Danio rerio acana – Aggrecan a

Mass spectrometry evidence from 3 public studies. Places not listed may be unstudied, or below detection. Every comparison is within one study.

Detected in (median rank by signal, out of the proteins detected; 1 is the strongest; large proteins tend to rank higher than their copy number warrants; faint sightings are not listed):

larva; #1200 of 6000 (1 study)
heart; #760 of 1200 (1 study)
embryo; #2000 of 7700 (1 study)